== Large ribosomal subunit protein uL4 (Rpl4-ps1) in Rattus norvegicus [A0A8I6ASF5] ==

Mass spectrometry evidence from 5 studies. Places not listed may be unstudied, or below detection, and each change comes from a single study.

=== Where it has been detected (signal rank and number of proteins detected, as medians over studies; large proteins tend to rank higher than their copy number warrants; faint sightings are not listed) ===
• NR8383 cells [rank 260 of 6000 (1 study)]
• skeletal muscle [rank 380 of 3400 (1 study)]
• kidney [rank 630 of 6200 (2 studies, 510 to 750)]
• glomerulus [rank 700 of 6200 (1 study)]
• kidney tubules [rank 730 of 5900 (1 study)]
• lung [rank 3400 of 7600 (2 studies, 350 to 6500)]

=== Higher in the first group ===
• lung tissue of rats; 3 h after oleic acid vs before treatment: 1.8x (n=3)
• lung tissue of rats; 24 h after oleic acid vs before treatment: 1.5x (n=3)